**Mus musculus Bcl11b, B-cell lymphoma/leukemia 11B [Q99PV8]**

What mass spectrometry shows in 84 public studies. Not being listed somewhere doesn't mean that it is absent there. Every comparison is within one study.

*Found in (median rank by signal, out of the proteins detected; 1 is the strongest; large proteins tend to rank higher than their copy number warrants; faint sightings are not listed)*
• γδT17 cells: rank 760 of 6100 (1 study)
• cortical neurons (Mus musculus with West Nile virus): rank 950 of 4800 (1 study)
• thymus: rank 1200 of 7900 (2 studies, 1000 to 1500)
• T cells: rank 1100 of 6100 (3 studies, 1100 to 1400)
• dentate gyrus granule cell layer: rank 1100 of 3700 (1 study)
• naive CD4+ T cells: rank 1200 of 3800 (3 studies, 970 to 1300)
• Th2 cells: rank 1700 of 7200 (2 studies, 700 to 2700)
• forebrain excitatory neurons: rank 1400 of 4700 (1 study)
• CD4+ T cells: rank 1700 of 6600 (8 studies, middle half 1300 to 2300)
• lymph node T cells: rank 1900 of 7000 (1 study)
• naive CD8+ T cells: rank 1700 of 4700 (2 studies, 1500 to 1900)
• splenic CD4+ T cells: rank 1100 of 1700 (1 study)
• inhibitory forebrain neurons: rank 2000 of 3800 (1 study)
• cortical neurons: rank 2600 of 5800 (4 studies, 1100 to 3300)
• CD8+ T cells: rank 2800 of 6700 (11 studies, middle half 2100 to 3400)
• embryonic cerebral cortex: rank 2800 of 6200 (2 studies, 2700 to 2900)
• cytotoxic T cells: rank 3200 of 6700 (4 studies, 2300 to 4000)
• Th17 cells: rank 2700 of 4600 (2 studies, 2100 to 3400)
• hippocampus: rank 3300 of 6600 (11 studies, middle half 2900 to 4100)
• induced regulatory T cells: rank 2500 of 3800 (1 study)
• striatum: rank 3200 of 6100 (6 studies, 2100 to 4800)
• primary neurons: rank 4200 of 9200 (1 study)
• activated CD4+ T cells: rank 3200 of 4600 (2 studies, 3100 to 3300)
• brain: rank 4600 of 7800 (5 studies, 3600 to 5400)
• cerebral cortex: rank 4300 of 6300 (3 studies, 1900 to 4600)
• liver: rank 7100 of 11000 (1 study)
• kidney: rank 7400 of 11000 (1 study)

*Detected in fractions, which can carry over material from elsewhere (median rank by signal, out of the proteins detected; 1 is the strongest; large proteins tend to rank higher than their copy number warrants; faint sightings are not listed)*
• forebrain excitatory neurons, nucleus: rank 300 of 2100 (1 study)
• brain, pericentric heterochromatin: rank 480 of 2800 (1 study)

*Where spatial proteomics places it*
• nucleus, including nuclear pore complex: cortical neurons

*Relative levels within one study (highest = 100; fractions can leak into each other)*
• fractions of neural stem cells: nucleus 100, whole 9, cytosol 3
• olfactory bulb 100, hippocampus 62, striatum 55, frontal cortex 52, down to septum 25

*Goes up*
• DSS colitis day 80 vs healthy, in decellularized extracellular matrix of colon from mice: quantified only in DSS day 80 (n=5)
• CYLD-deficient vs wild-type, day 3 of reprogramming, in mouse embryonic fibroblasts and early iPSC colonies during reprogramming with Yamanaka factors: quantified only in KO day 3 (n=3)
• CYLD-deficient vs wild-type, day 4 of reprogramming, in mouse embryonic fibroblasts and early iPSC colonies during reprogramming with Yamanaka factors: quantified only in KO day 4 (n=3)
• wild-type Citrobacter rodentium infection vs uninfected, in intestinal epithelial cells isolated from the colon of mice: 1.4× (n=2)

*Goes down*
• 4 weeks vs 1 week of age, in brain of C57BL/6J mice: 1.8× (n=9)
• CD3/CD28 activation for 24 h vs non-stimulated, empty vector, in primary CD4+ T cells from mice transduced with an empty vector: 1.5× (n=4)
• CD3/CD28 activation for 48 h vs non-stimulated, empty vector, in primary CD4+ T cells from mice transduced with an empty vector: 2× (n=4)
• Dot1l knockout vs wild type, in mouse CD8 T cells activated and expanded in culture for 8 days: 2.3× (n=4)
• SGC-0946 vs DMSO, in mouse CD8 T cells activated and expanded in culture for 8 days: 1.7× (n=4)
• CD3/CD28 stimulation for 48 h vs not stimulated, Foxk1 knockout, in CD8+ T cells from wild-type mice: 2× (n=4)
• 24 h activation with anti-CD3/CD28 vs resting, young mice, in naive CD4+ T cells purified from spleens of mice: 2× (n=3)
• cold (5 °C) vs thermoneutral (30 °C), 3 weeks, in subcutaneous white adipose tissue of male C57BL/6J mice: quantified only in sWAT thermoneutral (n=5)

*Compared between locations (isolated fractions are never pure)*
• cerebellum vs frontal cortex, in Mus musculus: quantified only in Frontal cortex (n=8)
• dentate gyrus granule cells vs CA pyramidal cells, in Mus musculus: 7.1× higher (n=2)
• nucleus vs whole cell input, in mouse neural stem cells: 9.7× higher (n=4)
• nucleus vs cytosol, in mouse neural stem cells: 33× higher (n=4)
• TIS vs parental cell lysate, in Mus musculus T-cell blasts: 28× higher (n=3)

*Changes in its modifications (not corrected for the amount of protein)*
• S482 phosphorylation (Q99PV8): pilocarpine-induced status epilepticus vs mock treatment, both 4 h after, diazepam given to both, in hippocampus of adult male C57BL/6N mice: 1.5× lower (n=4)
• S762 phosphorylation (Q99PV8): TrkC D240A;D242A knock-in vs wild type, in cortex of 4-6 week-old mice: 1.4× lower (n=4)